# Whole-cell proteome of human induced regulatory T cells [1-193 of 3482]

Naive CD4+ T cells from human blood were converted into induced regulatory T cells in culture with PHA, IL-2, TGF-β1 and rapamycin, in the presence of irradiated blood mononuclear cells from other donors. Whole-cell lysates were measured by single-shot label-free proteomics to give a reference of protein abundance in these cells.

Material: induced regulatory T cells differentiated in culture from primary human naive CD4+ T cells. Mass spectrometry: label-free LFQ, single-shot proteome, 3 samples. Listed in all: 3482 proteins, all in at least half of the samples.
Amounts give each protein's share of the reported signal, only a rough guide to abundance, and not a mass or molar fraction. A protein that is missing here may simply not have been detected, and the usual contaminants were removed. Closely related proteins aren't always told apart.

* ACTG1 [50000 ppm]
* H4C1 [26000 ppm]
* VIM [24000 ppm]
* H2BC9/H2BC18 [18000 ppm]
* MYH9 [15000 ppm]
* H2AC18/H2AC20 [15000 ppm]
* ENO1 [13000 ppm]
* H3-3A [13000 ppm]
* H1-2 [12000 ppm]
* GAPDH [11000 ppm]
* LCP1 [9100 ppm]
* PFN1 [9100 ppm]
* TUBA1B [8100 ppm]
* TUBB4B/TUBB4A [7900 ppm]
* YWHAZ [7700 ppm]
* CORO1A [7600 ppm]
* HSP90AB1 [7500 ppm]
* TPI1 [7400 ppm]
* EEF1A1/EEF1A1P5 [7300 ppm]
* PPIA [7200 ppm]
* CFL1 [7000 ppm]
* HSPA8 [6400 ppm]
* PKM [6000 ppm]
* MSN [5900 ppm]
* PGK1 [5800 ppm]
* LDHB [5600 ppm]
* ALDOA [5600 ppm]
* LDHA [5600 ppm]
* FLNA [5400 ppm]
* TPM3 [5200 ppm]
* HNRNPA2B1 [5100 ppm]
* RPS27A [4800 ppm]
* TLN1 [4400 ppm]
* EEF2 [4300 ppm]
* HMGB1/HMGB1P1 [4100 ppm]
* STAT1 [4100 ppm]
* HSPD1 [3800 ppm]
* ANXA6 [3800 ppm]
* LMNB1 [3700 ppm]
* PSME1 [3500 ppm]
* HNRNPK [3500 ppm]
* H2BC17/H2BC3 [3400 ppm]
* NPM1 [3300 ppm]
* CAP1 [3200 ppm]
* PLEC [3200 ppm]
* HNRNPU [3200 ppm]
* RAC2 [3200 ppm]
* H1-5 [3100 ppm]
* ATP5F1B [3100 ppm]
* PRDX1 [3100 ppm]
* YWHAB [2800 ppm]
* ACTA1/ACTC1/ACTG2/… [2800 ppm]
* ATP5F1A [2800 ppm]
* MYL6 [2700 ppm]
* HSP90AA1 [2700 ppm]
* ACTN4 [2600 ppm]
* PDIA3 [2500 ppm]
* ARHGDIB [2500 ppm]
* PRKDC [2500 ppm]
* NCL [2400 ppm]
* HMGB2 [2400 ppm]
* TAGLN2 [2300 ppm]
* VCP [2300 ppm]
* TUBB [2300 ppm]
* LMNA [2200 ppm]
* HNRNPM [2100 ppm]
* IQGAP1 [2100 ppm]
* GPI [2100 ppm]
* XRCC6 [2100 ppm]
* HNRNPD [2000 ppm]
* TMSB4X [2000 ppm]
* RPL4 [2000 ppm]
* PGAM1 [2000 ppm]
* ACTR3 [2000 ppm]
* TALDO1 [2000 ppm]
* HLA-A [2000 ppm]
* HNRNPA1/HNRNPA1L2 [1900 ppm]
* ANXA2/ANXA2P2 [1900 ppm]
* MDH2 [1900 ppm]
* ANXA1 [1800 ppm]
* HNRNPC [1800 ppm]
* RAN [1800 ppm]
* SFPQ [1800 ppm]
* UBA1 [1800 ppm]
* SAMHD1 [1700 ppm]
* EZR [1700 ppm]
* WDR1 [1700 ppm]
* B2M [1700 ppm]
* HSPA5 [1700 ppm]
* RPSA [1700 ppm]
* RPS12 [1700 ppm]
* PTMA [1600 ppm]
* RPL6 [1600 ppm]
* SPTAN1 [1600 ppm]
* CLTC [1600 ppm]
* SOD1 [1600 ppm]
* PCBP1 [1600 ppm]
* RPL7A [1600 ppm]
* PSME2 [1500 ppm]
* STIP1 [1500 ppm]
* CAPZB [1500 ppm]
* RPS4X [1500 ppm]
* HNRNPA3 [1500 ppm]
* HNRNPF [1500 ppm]
* MACROH2A1 [1500 ppm]
* PARP1 [1500 ppm]
* RPL13 [1500 ppm]
* CLIC1 [1500 ppm]
* NME2/NME2P1 [1500 ppm]
* HSPA9 [1500 ppm]
* YWHAQ [1500 ppm]
* PTPRC [1500 ppm]
* ILF3 [1400 ppm]
* H2AZ1/H2AZ2 [1400 ppm]
* XRCC5 [1400 ppm]
* CALM1 [1400 ppm]
* SLC25A6 [1400 ppm]
* LGALS1 [1400 ppm]
* KPNB1 [1400 ppm]
* S100A4 [1400 ppm]
* DHX9 [1400 ppm]
* HSPA1B/HSPA1A [1400 ppm]
* SPTBN1 [1400 ppm]
* NUMA1 [1400 ppm]
* RPS3A [1400 ppm]
* AHNAK [1400 ppm]
* HSPE1 [1400 ppm]
* ARPC1B [1300 ppm]
* DYNC1H1 [1300 ppm]
* DDX5 [1300 ppm]
* WARS1 [1300 ppm]
* RPL3 [1300 ppm]
* RPLP2 [1300 ppm]
* GDI2 [1300 ppm]
* PRDX2 [1300 ppm]
* RPL7 [1300 ppm]
* RPS8 [1300 ppm]
* PEBP1 [1300 ppm]
* COTL1 [1300 ppm]
* CCT2 [1300 ppm]
* ANXA5 [1200 ppm]
* TUFM [1200 ppm]
* RNF213 [1200 ppm]
* ARPC2 [1200 ppm]
* CSE1L [1200 ppm]
* MYL12B/MYL12A/MYL9 [1200 ppm]
* HCLS1 [1200 ppm]
* CALR [1200 ppm]
* HNRNPH1 [1200 ppm]
* HNRNPL [1100 ppm]
* TKT [1100 ppm]
* S100A11 [1100 ppm]
* CCT5 [1100 ppm]
* CCT8 [1100 ppm]
* HSP90B1 [1100 ppm]
* MYO1G [1100 ppm]
* RPL19 [1100 ppm]
* RPS18 [1100 ppm]
* ARHGDIA [1100 ppm]
* LSP1 [1100 ppm]
* PARK7 [1100 ppm]
* CAPZA1 [1100 ppm]
* PTBP1 [1100 ppm]
* MIF [1100 ppm]
* CSTB [1100 ppm]
* PHB1 [1100 ppm]
* MDH1 [1100 ppm]
* RPS9 [1000 ppm]
* IDH2 [1000 ppm]
* DDX39A [1000 ppm]
* SERPINB1 [1000 ppm]
* PPP1CA [1000 ppm]
* H1-10 [1000 ppm]
* HK1 [1000 ppm]
* CCT3 [1000 ppm]
* YWHAE [1000 ppm]
* ACTR2 [1000 ppm]
* PRDX6 [1000 ppm]
* HP1BP3 [990 ppm]
* EIF4A1 [990 ppm]
* RPS11 [990 ppm]
* TCP1 [980 ppm]
* GNAI2 [980 ppm]
* FBL [980 ppm]
* SEPTIN9 [970 ppm]
* RACK1 [960 ppm]
* NONO [960 ppm]
* RPL18 [950 ppm]
* MATR3 [940 ppm]
* RBMX [940 ppm]
* MVP [940 ppm]
* LMNB2 [930 ppm]
* RPL23A [930 ppm]

Histones, actin, vimentin and lymphocyte cytoskeletal proteins such as LCP1, coronin-1A and RAC2 dominate, and the interferon-responsive proteins STAT1 and PSME1 rank among the most abundant, with IFIT3 also detected. Irradiated feeder cells were present in the cultures, so part of the signal may come from them rather than from the regulatory T cells.